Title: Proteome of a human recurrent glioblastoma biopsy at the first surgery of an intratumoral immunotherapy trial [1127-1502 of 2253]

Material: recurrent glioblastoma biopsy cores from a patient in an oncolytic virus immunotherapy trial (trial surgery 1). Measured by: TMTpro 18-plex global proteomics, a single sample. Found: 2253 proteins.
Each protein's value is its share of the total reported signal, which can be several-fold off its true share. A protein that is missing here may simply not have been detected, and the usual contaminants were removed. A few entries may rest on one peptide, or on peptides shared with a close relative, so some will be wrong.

CARS1 (Cysteine--tRNA ligase, cytoplasmic): 33 ppm; CDV3 (Protein CDV3 homolog): 33 ppm; EIF4G1 (Eukaryotic translation initiation factor 4 gamma 1): 33 ppm; TAPBP (Tapasin): 33 ppm; PDXP (Chronophin): 33 ppm; MAP1LC3A (Microtubule-associated protein 1 light chain 3 alpha): 33 ppm; NAXE (NAD(P)H-hydrate epimerase): 33 ppm; GART (Trifunctional purine biosynthetic protein adenosine-3): 33 ppm; RAB21 (Ras-related protein Rab-21): 33 ppm; EIF2S2 (Eukaryotic translation initiation factor 2 subunit 2): 33 ppm; TUBB2A (Tubulin beta-2A chain): 33 ppm.
GNA13 (Guanine nucleotide-binding protein subunit alpha-13): 33 ppm; RPL30 (Large ribosomal subunit protein eL30): 32 ppm; NIPSNAP2 (Protein NipSnap homolog 2): 32 ppm; CNTNAP4 (Contactin-associated protein-like 4): 32 ppm; LAMP2 (Lysosome-associated membrane glycoprotein 2): 32 ppm; TRIM25 (E3 ubiquitin/ISG15 ligase TRIM25): 32 ppm; S100A10 (Protein S100-A10): 32 ppm; PTX3 (Pentraxin-related protein PTX3): 32 ppm; TFAM (Transcription factor A, mitochondrial): 32 ppm; ADRM1 (Proteasomal ubiquitin receptor ADRM1): 32 ppm; HPRT1 (Hypoxanthine-guanine phosphoribosyltransferase): 32 ppm.
OXCT1 (Succinyl-CoA:3-ketoacid coenzyme A transferase 1, mitochondrial): 32 ppm; SH3GL3 (Endophilin-A3): 32 ppm; UBQLN2 (Ubiquilin-2): 32 ppm; GSTO1 (Glutathione S-transferase omega-1): 32 ppm; RPL3 (Large ribosomal subunit protein uL3): 31 ppm; RBMX (RNA-binding motif protein, X chromosome): 31 ppm; CALU (Calumenin): 31 ppm; NRAS (GTPase NRas): 31 ppm; SAMHD1 (Deoxynucleoside triphosphate triphosphohydrolase SAMHD1): 31 ppm; PSMC2 (26S proteasome regulatory subunit 7): 31 ppm; TST (Thiosulfate sulfurtransferase): 31 ppm.
WDR44 (WD repeat-containing protein 44): 31 ppm; SRP9 (Signal recognition particle 9 kDa protein): 31 ppm; OTUB1 (Ubiquitin thioesterase OTUB1): 31 ppm; PA2G4 (Proliferation-associated protein 2G4): 31 ppm; PROS1 (Vitamin K-dependent protein S): 31 ppm; CAPZA2 (F-actin-capping protein subunit alpha-2): 31 ppm; RPL32 (Large ribosomal subunit protein eL32): 30 ppm; APMAP (Adipocyte plasma membrane-associated protein): 30 ppm; DDRGK1 (DDRGK domain-containing protein 1): 30 ppm; PRKRA (Interferon-inducible double-stranded RNA-dependent protein kinase activator A): 30 ppm; NID1 (Nidogen-1): 30 ppm.
GOLGA3 (Golgin subfamily A member 3): 30 ppm; ESYT1 (Extended synaptotagmin-1): 30 ppm; CTNND1 (Catenin delta-1): 30 ppm; FNBP1 (Formin-binding protein 1): 30 ppm; DARS1 (Aspartate--tRNA ligase, cytoplasmic): 30 ppm; GCA (Grancalcin): 30 ppm; SFXN3 (Sideroflexin-3): 30 ppm; DNAJB1 (DnaJ homolog subfamily B member 1): 30 ppm; CPPED1 (Serine/threonine-protein phosphatase CPPED1): 30 ppm; CEP170 (Centrosomal protein of 170 kDa): 30 ppm; ATP6V1D (V-type proton ATPase subunit D): 30 ppm.
ARHGEF2 (Rho guanine nucleotide exchange factor 2): 29 ppm; NAE1 (NEDD8-activating enzyme E1 regulatory subunit): 29 ppm; LRPAP1 (Alpha-2-macroglobulin receptor-associated protein): 29 ppm; NDUFA7 (NADH dehydrogenase [ubiquinone] 1 alpha subcomplex subunit 7): 29 ppm; SNRPA (U1 small nuclear ribonucleoprotein A): 29 ppm; PSMC1 (26S proteasome regulatory subunit 4): 29 ppm; PPBP (Platelet basic protein): 29 ppm; GNAQ (Guanine nucleotide-binding protein G(q) subunit alpha): 29 ppm; PRAF2 (PRA1 family protein 2): 29 ppm; RALY (RNA-binding protein Raly): 29 ppm; DCN (Decorin): 29 ppm.
PEPD (Xaa-Pro dipeptidase): 29 ppm; AZIN2 (Antizyme inhibitor 2): 29 ppm; CAMP (Cathelicidin antimicrobial peptide): 29 ppm; NAGK (N-acetyl-D-glucosamine kinase): 29 ppm; MESD (LRP chaperone MESD): 29 ppm; SLC14A1 (Urea transporter 1): 29 ppm; S100A6 (Protein S100-A6): 28 ppm; SEC31A (Protein transport protein Sec31A): 28 ppm; GATM (Glycine amidinotransferase, mitochondrial): 28 ppm; RPS7 (Small ribosomal subunit protein eS7): 28 ppm; ATL1 (Atlastin-1): 28 ppm.
COL4A1 (Collagen alpha-1(IV) chain): 28 ppm; NQO1 (NAD(P)H dehydrogenase [quinone] 1): 28 ppm; NME1 (Nucleoside diphosphate kinase A): 28 ppm; CPE (Carboxypeptidase E): 28 ppm; FCER1G (High affinity immunoglobulin epsilon receptor subunit gamma): 28 ppm; HINT3 (Adenosine 5'-monophosphoramidase HINT3): 28 ppm; ROCK2 (Rho-associated protein kinase 2): 28 ppm; GSR (Glutathione reductase, mitochondrial): 28 ppm; PRPS1 (Ribose-phosphate pyrophosphokinase 1): 28 ppm; ARPC1B (Actin-related protein 2/3 complex subunit 1B): 28 ppm; ARL8B (ADP-ribosylation factor-like protein 8B): 28 ppm.
ACOT13 (Acyl-coenzyme A thioesterase 13): 28 ppm; H1-3 (Histone H1.3): 28 ppm; CHMP2A (Charged multivesicular body protein 2a): 28 ppm; SFN (14-3-3 protein sigma): 27 ppm; PSMA5 (Proteasome subunit alpha type-5): 27 ppm; LITAF (Lipopolysaccharide-induced tumor necrosis factor-alpha factor): 27 ppm; RPL21 (Large ribosomal subunit protein eL21): 27 ppm; PLCD1 (1-phosphatidylinositol 4,5-bisphosphate phosphodiesterase delta-1): 27 ppm; CD63 (CD63 antigen): 27 ppm; EFHD2 (EF-hand domain-containing protein D2): 27 ppm; XPNPEP1 (Xaa-Pro aminopeptidase 1): 27 ppm.
NECAP2 (Adaptin ear-binding coat-associated protein 2): 27 ppm; GAA (Lysosomal alpha-glucosidase): 27 ppm; PDLIM3 (PDZ and LIM domain protein 3): 27 ppm; ILK (Scaffold protein ILK): 27 ppm; CYFIP1 (Cytoplasmic FMR1-interacting protein 1): 27 ppm; BPNT1 (3'(2'),5'-bisphosphate nucleotidase 1): 27 ppm; OPCML (Opioid-binding protein/cell adhesion molecule): 27 ppm; FAM120A (Constitutive coactivator of PPAR-gamma-like protein 1): 27 ppm; AP1B1 (AP-1 complex subunit beta-1): 27 ppm; DPYSL4 (Dihydropyrimidinase-related protein 4): 27 ppm; AAK1 (AP2-associated protein kinase 1): 27 ppm.
RPL24 (Large ribosomal subunit protein eL24): 26 ppm; UBA6 (Ubiquitin-like modifier-activating enzyme 6): 26 ppm; EIF3A (Eukaryotic translation initiation factor 3 subunit A): 26 ppm; CORO2B (Coronin-2B): 26 ppm; ACSL3 (Fatty acid CoA ligase Acsl3): 26 ppm; C4BPA (C4b-binding protein alpha chain): 26 ppm; FGF1 (Fibroblast growth factor 1): 26 ppm; PPAT (Amidophosphoribosyltransferase): 25 ppm; EIF2S1 (Eukaryotic translation initiation factor 2 subunit 1): 25 ppm; COL3A1 (Collagen alpha-1(III) chain): 25 ppm; UBXN1 (UBX domain-containing protein 1): 25 ppm.
DHRS7 (Dehydrogenase/reductase SDR family member 7): 25 ppm; SGTA (Small glutamine-rich tetratricopeptide repeat-containing protein alpha): 25 ppm; SCAMP3 (Secretory carrier-associated membrane protein 3): 25 ppm; PPME1 (Protein phosphatase methylesterase 1): 25 ppm; M6PR (Cation-dependent mannose-6-phosphate receptor): 25 ppm; SAP18 (Histone deacetylase complex subunit SAP18): 25 ppm; MAP2K1 (Dual specificity mitogen-activated protein kinase kinase 1): 25 ppm; PPA2 (Inorganic pyrophosphatase 2, mitochondrial): 25 ppm; DYNC1I1 (Cytoplasmic dynein 1 intermediate chain 1): 25 ppm; PDCD6 (Programmed cell death protein 6): 25 ppm; TPT1 (Translationally-controlled tumor protein): 25 ppm.
CD99 (CD99 antigen): 25 ppm; STOML2 (Stomatin-like protein 2, mitochondrial): 25 ppm; EIF5 (Eukaryotic translation initiation factor 5): 25 ppm; PGM3 (Phosphoacetylglucosamine mutase): 25 ppm; PNP (Purine nucleoside phosphorylase): 25 ppm; ILVBL (2-hydroxyacyl-CoA lyase 2): 25 ppm; FAHD2A (Oxaloacetate tautomerase FAHD2A, mitochondrial): 25 ppm; PRNP (Major prion protein): 24 ppm; EIF4E (Eukaryotic translation initiation factor 4E): 24 ppm; UBE2L3 (Ubiquitin-conjugating enzyme E2 L3): 24 ppm; FN3KRP (Ketosamine-3-kinase): 24 ppm.
MECP2 (Methyl-CpG-binding protein 2): 24 ppm; RPL37A (Large ribosomal subunit protein eL43): 24 ppm; EIF4G2 (Eukaryotic translation initiation factor 4 gamma 2): 24 ppm; ACADSB (Short/branched chain specific acyl-CoA dehydrogenase, mitochondrial): 24 ppm; CAVIN1 (Caveolae-associated protein 1): 24 ppm; OPTN (Optineurin): 24 ppm; SCAMP1 (Secretory carrier-associated membrane protein 1): 24 ppm; GNG7 (Guanine nucleotide-binding protein G(I)/G(S)/G(O) subunit gamma-7): 24 ppm; PRKDC (DNA-dependent protein kinase catalytic subunit): 24 ppm; SLC25A1 (Tricarboxylate transport protein, mitochondrial): 24 ppm; ACTR10 (Actin-related protein 10): 24 ppm.
SSR3 (Translocon-associated protein subunit gamma): 24 ppm; PSMA3 (Proteasome subunit alpha type-3): 24 ppm; MINK1 (Misshapen-like kinase 1): 24 ppm; LCN2 (Neutrophil gelatinase-associated lipocalin): 24 ppm; ATP5F1D (ATP synthase F(1) complex subunit delta, mitochondrial): 24 ppm; TARS1 (Threonine--tRNA ligase 1, cytoplasmic): 24 ppm; SORT1 (Sortilin): 24 ppm; ANKFY1 (Rabankyrin-5): 24 ppm; HACD3 (Very-long-chain (3R)-3-hydroxyacyl-CoA dehydratase 3): 24 ppm; ITGAD (Integrin alpha-D): 24 ppm; CCDC121 (Coiled-coil domain-containing protein 121): 24 ppm.
EIF3B (Eukaryotic translation initiation factor 3 subunit B): 24 ppm; CRK (Adapter molecule crk): 24 ppm; PCK2 (Phosphoenolpyruvate carboxykinase [GTP], mitochondrial): 24 ppm; PRELP (Prolargin): 24 ppm; ARCN1 (Coatomer subunit delta): 24 ppm; TIMM44 (Mitochondrial import inner membrane translocase subunit TIM44): 24 ppm; PPT1 (Palmitoyl-protein thioesterase 1): 23 ppm; PPP1R21 (Protein phosphatase 1 regulatory subunit 21): 23 ppm; PRXL2A (Peroxiredoxin-like 2A): 23 ppm; WWC3 (Protein WWC3): 23 ppm; VPS4B (Vacuolar protein sorting-associated protein 4B): 23 ppm.
SYPL1 (Synaptophysin-like protein 1): 23 ppm; EIF4A2 (Eukaryotic initiation factor 4A-II): 23 ppm; EPRS1 (Bifunctional glutamate/proline--tRNA ligase): 23 ppm; ELMO1 (Engulfment and cell motility protein 1): 23 ppm; HIP1 (Huntingtin-interacting protein 1): 23 ppm; CACNA2D1 (Voltage-dependent calcium channel subunit alpha-2/delta-1): 23 ppm; PSMC6 (26S proteasome regulatory subunit 10B): 23 ppm; UQCR10 (Cytochrome b-c1 complex subunit 9): 23 ppm; ISOC2 (Isochorismatase domain-containing protein 2): 23 ppm; MAT2A (S-adenosylmethionine synthase isoform type-2): 23 ppm; ITGA7 (Integrin alpha-7): 23 ppm.
CSE1L (Exportin-2): 23 ppm; RAB31 (Ras-related protein Rab-31): 23 ppm; LAMTOR1 (Ragulator complex protein LAMTOR1): 23 ppm; ERP44 (Endoplasmic reticulum resident protein 44): 23 ppm; VBP1 (Prefoldin subunit 3): 23 ppm; BOLA2 (BolA-like protein 2): 22 ppm; SF3B2 (Splicing factor 3B subunit 2): 22 ppm; PLCB1 (1-phosphatidylinositol 4,5-bisphosphate phosphodiesterase beta-1): 22 ppm; HNRNPUL2 (Heterogeneous nuclear ribonucleoprotein U-like protein 2): 22 ppm; ABI1 (Abl interactor 1): 22 ppm; NDUFB6 (NADH dehydrogenase [ubiquinone] 1 beta subcomplex subunit 6): 22 ppm.
HIBCH (3-hydroxyisobutyryl-CoA hydrolase, mitochondrial): 22 ppm; ME2 (NAD-dependent malic enzyme, mitochondrial): 22 ppm; TECR (Very-long-chain enoyl-CoA reductase): 22 ppm; HINT2 (Adenosine 5'-monophosphoramidase HINT2): 22 ppm; APOC3 (Apolipoprotein C-III): 22 ppm; HNRNPA1 (Heterogeneous nuclear ribonucleoprotein A1): 22 ppm; RPSA (Small ribosomal subunit protein uS2): 22 ppm; GGT5 (Glutathione hydrolase 5 proenzyme): 22 ppm; SERPINF1 (Pigment epithelium-derived factor): 22 ppm; GLRX (Glutaredoxin-1): 22 ppm; PTPRZ1 (Receptor-type tyrosine-protein phosphatase zeta): 22 ppm.
EXOC3 (Exocyst complex component 3): 22 ppm; TRIM28 (Transcription intermediary factor 1-beta): 21 ppm; SEC62 (Translocation protein SEC62): 21 ppm; RPS27L (Ribosomal protein eS27-like): 21 ppm; ARL3 (ADP-ribosylation factor-like protein 3): 21 ppm; MPP2 (MAGUK p55 subfamily member 2): 21 ppm; NDUFB9 (NADH dehydrogenase [ubiquinone] 1 beta subcomplex subunit 9): 21 ppm; PLD3 (5'-3' exonuclease PLD3): 21 ppm; FYN (Tyrosine-protein kinase Fyn): 21 ppm; EDF1 (Endothelial differentiation-related factor 1): 21 ppm; DUSP3 (Dual specificity protein phosphatase 3): 21 ppm.
FUBP3 (Far upstream element-binding protein 3): 21 ppm; RAD23A (UV excision repair protein RAD23 homolog A): 21 ppm; RAB3GAP1 (Rab3 GTPase-activating protein catalytic subunit): 21 ppm; TXNRD1 (Thioredoxin reductase 1, cytoplasmic): 21 ppm; NIT2 (Omega-amidase NIT2): 21 ppm; OXSR1 (Serine/threonine-protein kinase OSR1): 21 ppm; FKBP8 (Peptidyl-prolyl cis-trans isomerase FKBP8): 21 ppm; ALYREF (THO complex subunit 4): 21 ppm; DENR (Density-regulated protein): 21 ppm; TSC22D4 (TSC22 domain family protein 4): 21 ppm; PMVK (Phosphomevalonate kinase): 21 ppm.
COPS6 (COP9 signalosome complex subunit 6): 20 ppm; LAMA2 (Laminin subunit alpha-2): 20 ppm; RPL36 (Large ribosomal subunit protein eL36): 20 ppm; BROX (BRO1 domain-containing protein BROX): 20 ppm; AK2 (Adenylate kinase 2, mitochondrial): 20 ppm; CISD2 (CDGSH iron-sulfur domain-containing protein 2): 20 ppm; MYLK (Myosin light chain kinase, smooth muscle): 20 ppm; TXNL1 (Thioredoxin-like protein 1): 20 ppm; SEMA7A (Semaphorin-7A): 20 ppm; NCEH1 (Neutral cholesterol ester hydrolase 1): 20 ppm; RAB18 (Ras-related protein Rab-18): 20 ppm.
PTPN6 (Tyrosine-protein phosphatase non-receptor type 6): 20 ppm; NDUFS4 (NADH dehydrogenase [ubiquinone] iron-sulfur protein 4, mitochondrial): 20 ppm; GSTM3 (Glutathione S-transferase Mu 3): 20 ppm; PHF24 (PHD finger protein 24): 20 ppm; CSRP2 (Cysteine and glycine-rich protein 2): 20 ppm; QPRT (Nicotinate-nucleotide pyrophosphorylase [carboxylating]): 20 ppm; TXNDC5 (Thioredoxin domain-containing protein 5): 20 ppm; YBX1 (Y-box-binding protein 1): 20 ppm; EDIL3 (EGF-like repeat and discoidin I-like domain-containing protein 3): 19 ppm; F13A1 (Coagulation factor XIII A chain): 19 ppm; ERH (Enhancer of rudimentary homolog): 19 ppm.
TTC1 (Tetratricopeptide repeat protein 1): 19 ppm; WASF2 (Actin-binding protein WASF2): 19 ppm; S100A16 (Protein S100-A16): 19 ppm; UQCRFS1 (Cytochrome b-c1 complex subunit Rieske, mitochondrial): 19 ppm; ARPC2 (Actin-related protein 2/3 complex subunit 2): 19 ppm; NENF (Neudesin): 19 ppm; LRRFIP1 (Leucine-rich repeat flightless-interacting protein 1): 19 ppm; ESYT2 (Extended synaptotagmin-2): 19 ppm; ECI2 (Enoyl-CoA delta isomerase 2): 19 ppm; ITSN1 (Intersectin-1): 19 ppm; DNAJB2 (DnaJ homolog subfamily B member 2): 19 ppm.
C8G (Complement component C8 gamma chain): 19 ppm; NDRG3 (Protein NDRG3): 19 ppm; PPP1R1B (Protein phosphatase 1 regulatory subunit 1B): 19 ppm; GSPT1 (Eukaryotic peptide chain release factor GTP-binding subunit ERF3A): 19 ppm; STXBP3 (Syntaxin-binding protein 3): 19 ppm; PSMB1 (Proteasome subunit beta type-1): 19 ppm; NDUFS7 (NADH dehydrogenase [ubiquinone] iron-sulfur protein 7, mitochondrial): 19 ppm; PDXK (Pyridoxal kinase): 19 ppm; MYADM (Myeloid-associated differentiation marker): 19 ppm; IDH3G (Isocitrate dehydrogenase [NAD] subunit gamma, mitochondrial): 18 ppm; CREG1 (Protein CREG1): 18 ppm.
NUCB1 (Nucleobindin-1): 18 ppm; OGDHL (2-oxoglutarate dehydrogenase-like, mitochondrial): 18 ppm; NOVA2 (RNA-binding protein Nova-2): 18 ppm; SLC12A9 (Solute carrier family 12 member 9): 18 ppm; CCS (Copper chaperone for superoxide dismutase): 18 ppm; EIF4A1 (Eukaryotic initiation factor 4A-I): 18 ppm; ATG3 (Ubiquitin-like-conjugating enzyme ATG3): 18 ppm; TMED9 (Transmembrane emp24 domain-containing protein 9): 18 ppm; FERMT3 (Fermitin family homolog 3): 18 ppm; SRP68 (Signal recognition particle subunit SRP68): 18 ppm; SDSL (Serine dehydratase-like): 18 ppm.
PYGL (Glycogen phosphorylase, liver form): 18 ppm; JCHAIN (Immunoglobulin J chain): 18 ppm; COPS4 (COP9 signalosome complex subunit 4): 18 ppm; RBM14 (RNA-binding protein 14): 18 ppm; PTPN23 (Tyrosine-protein phosphatase non-receptor type 23): 18 ppm; RAB3A (Ras-related protein Rab-3A): 18 ppm; EML4 (Echinoderm microtubule-associated protein-like 4): 18 ppm; PIP4K2B (Phosphatidylinositol 5-phosphate 4-kinase type-2 beta): 18 ppm; EPS15 (Epidermal growth factor receptor substrate 15): 18 ppm; EXOC6B (Exocyst complex component 6B): 18 ppm; CNPY3 (Protein canopy homolog 3): 18 ppm.
AGFG1 (Arf-GAP domain and FG repeat-containing protein 1): 18 ppm; MAP1S (Microtubule-associated protein 1S): 18 ppm; ASL (Argininosuccinate lyase): 18 ppm; PLPP3 (Phospholipid phosphatase 3): 18 ppm; ASMTL (Probable bifunctional dTTP/UTP pyrophosphatase/methyltransferase protein): 18 ppm; HMGN3 (High mobility group nucleosome-binding domain-containing protein 3): 17 ppm; ITM2C (Integral membrane protein 2C): 17 ppm; COPA (Coatomer subunit alpha): 17 ppm; NAP1L1 (Nucleosome assembly protein 1-like 1): 17 ppm; HARS1 (Histidine--tRNA ligase, cytoplasmic): 17 ppm; HSPA4L (Heat shock 70 kDa protein 4L): 17 ppm.
ATP1B3 (Sodium/potassium-transporting ATPase subunit beta-3): 17 ppm; SRP72 (Signal recognition particle subunit SRP72): 17 ppm; USP14 (Ubiquitin carboxyl-terminal hydrolase 14): 17 ppm; ASPA (Aspartoacylase): 17 ppm; DNAJC11 (DnaJ homolog subfamily C member 11): 17 ppm; SACM1L (Phosphatidylinositol-3-phosphatase SAC1): 17 ppm; PARP1 (Poly [ADP-ribose] polymerase 1): 17 ppm; NDUFA13 (NADH dehydrogenase [ubiquinone] 1 alpha subcomplex subunit 13): 17 ppm; ADO (2-aminoethanethiol dioxygenase): 17 ppm; LAMTOR3 (Ragulator complex protein LAMTOR3): 17 ppm; SUN2 (SUN domain-containing protein 2): 17 ppm.
SUSD2 (Sushi domain-containing protein 2): 17 ppm; THBS1 (Thrombospondin-1): 17 ppm; RAC2 (Ras-related C3 botulinum toxin substrate 2): 17 ppm; MSRA (Mitochondrial peptide methionine sulfoxide reductase): 17 ppm; RP2 (Protein XRP2): 17 ppm; COPS8 (COP9 signalosome complex subunit 8): 17 ppm; JAGN1 (Protein jagunal homolog 1): 17 ppm; PSMD14 (26S proteasome non-ATPase regulatory subunit 14): 17 ppm; HCN2 (Potassium/sodium hyperpolarization-activated cyclic nucleotide-gated channel 2): 17 ppm; LAMTOR5 (Ragulator complex protein LAMTOR5): 17 ppm; MAT2B (Methionine adenosyltransferase 2 subunit beta): 17 ppm.
ECHDC1 (Ethylmalonyl-CoA decarboxylase): 16 ppm; OAT (Ornithine aminotransferase, mitochondrial): 16 ppm; DCTN5 (Dynactin subunit 5): 16 ppm; PSMD10 (26S proteasome non-ATPase regulatory subunit 10): 16 ppm; SDR39U1 (Epimerase family protein SDR39U1): 16 ppm; PTPRD (Receptor-type tyrosine-protein phosphatase delta): 16 ppm; PCCB (Propionyl-CoA carboxylase beta chain, mitochondrial): 16 ppm; RUVBL1 (RuvB-like 1): 16 ppm; EWSR1 (RNA-binding protein EWS): 16 ppm; SCRN2 (Secernin-2): 16 ppm; IGKV3-20 (Immunoglobulin kappa variable 3-20): 16 ppm.
PPP1R18 (Phostensin): 16 ppm; GCLC (Glutamate--cysteine ligase catalytic subunit): 16 ppm; RPL18A (Large ribosomal subunit protein eL20): 16 ppm; IRGQ (Immunity-related GTPase family Q protein): 16 ppm; NDUFAF2 (NADH dehydrogenase [ubiquinone] 1 alpha subcomplex assembly factor 2): 16 ppm; CNTNAP2 (Contactin-associated protein-like 2): 16 ppm; NDUFB11 (NADH dehydrogenase [ubiquinone] 1 beta subcomplex subunit 11, mitochondrial): 16 ppm; C7 (Complement component C7): 16 ppm; ANK3 (Ankyrin-3): 16 ppm; HNRNPUL1 (Heterogeneous nuclear ribonucleoprotein U-like protein 1): 16 ppm; TMT1A (Thiol S-methyltransferase TMT1A): 16 ppm.
ZNF207 (BUB3-interacting and GLEBS motif-containing protein ZNF207): 16 ppm; PHYHIPL (Phytanoyl-CoA hydroxylase-interacting protein-like): 16 ppm; TNS1 (Tensin-1): 16 ppm; PSMD3 (26S proteasome non-ATPase regulatory subunit 3): 16 ppm; NUMA1 (Nuclear mitotic apparatus protein 1): 16 ppm; HNRNPDL (Heterogeneous nuclear ribonucleoprotein D-like): 16 ppm; CHGA (Chromogranin-A): 16 ppm; DTD1 (D-aminoacyl-tRNA deacylase 1): 16 ppm; PON3 (Serum paraoxonase/lactonase 3): 16 ppm; PLLP (Plasmolipin): 16 ppm; METAP2 (Methionine aminopeptidase 2): 16 ppm.
ZBTB33 (Transcriptional regulator Kaiso): 16 ppm; C4B (Complement C4-B): 16 ppm; GYG2 (Glycogenin-2): 16 ppm; VAMP5 (Vesicle-associated membrane protein 5): 16 ppm; RBP4 (Retinol-binding protein 4): 16 ppm; SEC24C (Protein transport protein Sec24C): 16 ppm; CA3 (Carbonic anhydrase 3): 15 ppm; H2AC21 (Histone H2A type 2-B): 15 ppm; TSPO (Translocator protein): 15 ppm; RNPEP (Aminopeptidase B): 15 ppm; ABCA2 (ATP-binding cassette sub-family A member 2): 15 ppm.
MTCL3 (Microtubule cross-linking factor 3): 15 ppm; YARS1 (Tyrosine--tRNA ligase, cytoplasmic): 15 ppm.